## Homo sapiens FGD1 – FYVE, RhoGEF and PH domain-containing protein 1 [P98174]

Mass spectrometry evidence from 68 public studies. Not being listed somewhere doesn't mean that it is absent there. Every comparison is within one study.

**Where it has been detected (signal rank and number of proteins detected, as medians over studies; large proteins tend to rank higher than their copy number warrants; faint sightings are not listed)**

HFFF-TERT fibroblasts (Homo sapiens with Human betaherpesvirus 5) | #3200 of 7800 (1 study)
D283 Med cells | #3800 of 9600 (1 study)
RCC4 cells | #3300 of 6300 (1 study)
endothelial colony forming cells | #3800 of 8300 (1 study)
HFFF-TERT fibroblasts (Homo sapiens with human cytomegalovirus) | #3800 of 7300 (1 study)
iPSC-derived cortical neurons | #3100 of 4600 (1 study)
cultured breast cell line | #3800 of 6900 (1 study)
MEL202 R625G-DEG cells | #4100 of 7900 (1 study)
fibroblasts | #3900 of 6800 (1 study)
lentoid bodies | #4500 of 8700 (1 study)
HEK293T cells | #4300 of 7600 (1 study)
induced neurons | #4500 of 8100 (2 studies, 3900 to 5100)
iPSC-derived retinal pigment epithelium | #4300 of 7600 (1 study)
HAP1 cells | #4800 of 8400 (3 studies, 3400 to 5700)
2-cell embryo | #4100 of 6100 (1 study)
iPSC-derived midbrain progenitor cells | #4400 of 6700 (1 study)
SaOS-2 cells | #4600 of 7000 (1 study)
aortic endothelial cells | #5100 of 8600 (1 study)
induced pluripotent stem cells | #5200 of 8800 (2 studies, 4100 to 6300)
cancer cell lines | #4800 of 7300 (1 study)
prefrontal cortex | #5200 of 8500 (1 study)
IMR-90 cells | #5300 of 8800 (1 study)
iPSC-derived neural cells | #5300 of 8300 (1 study)
kidney tubular epithelial cells | #5600 of 9200 (1 study)
HT-1080 cells | #5500 of 8900 (1 study)
SH-SY5Y cells | #5700 of 9400 (4 studies, 4500 to 6200)
brain endothelial cells | #5500 of 8500 (1 study)
renal proximal tubular epithelial cells (Homo sapiens with BK polyomavirus) | #5200 of 7500 (1 study)
HUVEC | #5700 of 8900 (2 studies, 4900 to 6400)
renal proximal tubular epithelial cells | #5300 of 7500 (1 study)
lung endothelial cells | #5700 of 8500 (1 study)
cardiac endothelial cells | #5800 of 8400 (1 study)
embryoid bodies | #6200 of 9500 (1 study)
kidney endothelial cells | #5900 of 8500 (1 study)
HEK293 cells | #6100 of 8900 (4 studies, 3900 to 6400)
Merkel cell carcinoma xenograft tumor (Homo sapiens with Mus musculus) | #7000 of 11000 (1 study)
1321N1 cells | #7400 of 11000 (1 study)

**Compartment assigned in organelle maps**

cytosol | NCI-H2009 cells, SGBS preadipocytes

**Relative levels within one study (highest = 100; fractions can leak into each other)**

HCC1187 cells 100, HCC1569 cells 85, BT-549 cells 76, LCC2 cells 75, down to HCC1954 cells 56

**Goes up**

gemcitabine (20 nM, 24 h) vs untreated, in human A375 melanoma cells: 1.7x (n=3)
Torin vs DMSO, in cultured human cells (FamC set): 1.3x (n=4)
14 days of differentiation (PBS) vs undifferentiated, in human neural stem cells differentiated in culture for 14 days vs human neural stem cells in culture: 1.5x (n=3)
MLN4924 (2 µM, 24 h) vs DMSO, in human HEK293T cells: 1.7x (n=3)
chronic heat stress 39 °C for 1 day vs 37 °C, Hsp90α knockout, in human HEK293T cells: 2.5x (n=3)
Ngn2-induced neurons (18 days) vs hiPSCs, in human hiPSC-derived Ngn2-induced neurons vs human hiPSCs: 3.3x (n=2)
large cell neuroendocrine carcinoma vs adenocarcinoma, in early-stage non-small cell lung cancer tumours: 1.6x (n=10)
temozolomide for 6 days vs untreated, in human U251 glioblastoma cells under continuous temozolomide treatment: 1.7x (n=5)

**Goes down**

5 µM FRB44 vs untreated, in patient-derived GNS166 glioma stem cells cultured as adherent neural stem cell cultures: 1.9x (n=4)
5 µM FRB56 vs untreated, in patient-derived GNS166 glioma stem cells cultured as adherent neural stem cell cultures: 1.9x (n=4)
YRDC knockdown vs control knockdown, both in high threonine medium, in human GSC456 glioblastoma stem cells: 1.6x (n=4)
MG132 vs DMSO in complete medium, in human HEK293T cells: 1.6x (n=4)
MG132 vs DMSO in cysteine-free medium, in human HEK293T cells: 2.3x (n=4)
DMAG-17 (3 days) vs untreated, in proliferative early-passage human IMR90 lung fibroblasts: 1.5x (n=3)
day 2 vs day 0 of neuronal differentiation, in H9 human embryonic stem cells differentiating into induced neurons by NGN2 induction: 1.3x (n=2)
day 4 vs day 0 of neuronal differentiation, in H9 human embryonic stem cells differentiating into induced neurons by NGN2 induction: 1.4x (n=2)
day 3 of neuronal differentiation vs undifferentiated iPSCs, in human KOLF2.1J iPSCs differentiated into neurons in culture: 2.9x (n=5)
day 7 of neuronal differentiation vs undifferentiated iPSCs, in human KOLF2.1J iPSCs differentiated into neurons in culture: 4.8x (n=5)
day 4 of differentiation vs day 0 iPSCs, in human Ff-I01 iPSCs differentiated into hepatocyte-like cells in 2D culture: 2.1x (n=2)
day 7 of differentiation vs day 0 iPSCs, in human Ff-I01 iPSCs differentiated into hepatocyte-like cells in 2D culture: 2x (n=3)
day 9 of differentiation vs day 0 iPSCs, in human Ff-I01 iPSCs differentiated into hepatocyte-like cells in 2D culture: 1.5x (n=3)
day 11 of differentiation vs day 0 iPSCs, in human Ff-I01 iPSCs differentiated into hepatocyte-like cells in 2D culture: 1.6x (n=3); this study has 3 more such comparisons

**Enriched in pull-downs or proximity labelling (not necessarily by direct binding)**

RAF1 catalytic domain-TurboID vs GFP-TurboID, both in full medium, in streptavidin pull-downs of biotinylated proteins from human cells with doxycycline-inducible TurboID fusions: 2x (n=3)
HA-miniTurboID-DPP9 S730A pull-down vs cells without bait, both with thapsigargin, in streptavidin pull-downs of biotinylated proteins from human HEK293 DPP9 knockout Flp-In T-REx cells: quantified only in mTB-DPP9 S730A bait (n=2)
PSMA4-BirA* pull-down vs BirA* alone, in streptavidin pull-downs from human HEK293T (Flp-In T-REx 293) cells with tetracycline-induced expression of the biotin ligase BirA*, grown with biotin: 2.5x (n=4)
PSMC2-BirA* pull-down vs BirA* alone, in streptavidin pull-downs from human HEK293T (Flp-In T-REx 293) cells with tetracycline-induced expression of the biotin ligase BirA*, grown with biotin: 5.1x (n=4)
Tks5-BirA* pull-down vs BirA* alone pull-down, in avidin pull-downs of biotinylated proteins from human MDA-MB-231 breast cancer cells stably expressing BirA* fusions, grown on gelatin with biotin: quantified only in Tks5-BirA* (n=2)

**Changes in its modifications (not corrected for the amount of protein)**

S116 phosphorylation (P98174): MRTX1257 (24 h) vs DMSO, in human MIA PaCa-2 pancreatic cancer cells: 1.5x higher (n=4)
S116 phosphorylation (P98174): DYRK1B-SFB overexpression (doxycycline, 36 h) vs DYRK1B control line, in human RPE1 epithelial cells: 1.5x higher (n=2)
S116 phosphorylation (P98174): 2 µM rosiglitazone vs solvent control, in differentiated human SGBS adipocytes at day 12: 1.6x lower (n=4)
S116 phosphorylation (P98174): differentiated adipocytes (solvent) vs preadipocytes, in differentiated human SGBS adipocytes at day 12 vs human SGBS preadipocytes: 1.7x higher (n=4)
S116 phosphorylation (P98174): 8 days vs 0 min of differentiation, in human pluripotent stem cells differentiating into cerebral organoids: 1.3x higher (n=4)
S135 phosphorylation (P98174): 10% serum (10 min) vs untreated, in human cardiac myocytes (HCM) in culture: 2.2x higher (n=4)
S135 phosphorylation (P98174): 10% serum (10 min) vs untreated, in human HaCaT cells: 3.8x higher (n=4)
S135 phosphorylation (P98174): brigatinib (2.5 µM, 24 h) vs untreated, in human OVCAR-8 ovarian cancer cells: 1.6x lower (n=3)
S135 phosphorylation (P98174): vvDD-IL2 vaccinia virus infection vs mock, in human PANC-1 pancreatic carcinoma cells: 2.1x higher (n=4)
S135 phosphorylation (P98174): USP7 inhibitor (2 h) vs untreated, in human retinal pigment epithelial cells: 1.3x higher (n=3)
S149 phosphorylation (P98174): 10% serum (10 min) vs untreated, in human cardiac myocytes (HCM) in culture: 3.6x lower (n=4)
S205 phosphorylation (P98174): 10% serum (10 min) vs untreated, in human cardiac myocytes (HCM) in culture: 4.2x higher (n=4)
S235 phosphorylation (P98174): 10% serum (10 min) vs untreated, in human HaCaT cells: 1.9x lower (n=4)
S365 phosphorylation (P98174): 10% serum (10 min) vs untreated, in human cardiac myocytes (HCM) in culture: 1.5x higher (n=4)
S365 phosphorylation (P98174): 10% serum (10 min) vs untreated, in human ML-1 cells: 1.7x higher (n=4)
S365 phosphorylation (P98174): 4 days vs 0 min of differentiation, in human pluripotent stem cells differentiating into cerebral organoids: 1.6x higher (n=4)
S48 phosphorylation (P98174): calcium ionophore-derived EVs (30 min) vs PBS, in human HMEC-1 microvascular endothelial cells: 1.9x lower (n=3)
S715 phosphorylation (P98174): trametinib (1 µM, 2 h) vs DMSO, in human WM239a melanoma cells stably expressing BRAF V600E: 3.3x lower (n=4)
S816 phosphorylation (P98174): 10% serum (10 min) vs untreated, in human BT-474 cells: 2.1x lower (n=4)
S816 phosphorylation (P98174): 10% serum (10 min) vs untreated, in human cardiac myocytes (HCM) in culture: 1.6x lower (n=4)
S816 phosphorylation (P98174): 10% serum (10 min) vs untreated, in human ML-1 cells: 2.4x lower (n=4)
S82 phosphorylation (P98174): 10% serum (10 min) vs untreated, in human BT-474 cells: 1.9x higher (n=4)
S82 phosphorylation (P98174): DYRK1A(WT)-SFB overexpression vs parental, in human RPE-1 retinal pigment epithelial cells: 1.5x lower (n=4)
S82 phosphorylation (P98174): kinase-dead DYRK1A(K188R)-SFB vs wild-type DYRK1A-SFB overexpression, in human RPE-1 retinal pigment epithelial cells: 1.4x higher (n=4)
S82 phosphorylation (P98174): hypoxia and glucose deprivation vs normoxia and glucose-replete, in human T24 bladder cancer cells: 2.6x lower (n=3)
S954 phosphorylation (P98174): 10% serum (10 min) vs untreated, in human ML-1 cells: 2x higher (n=4)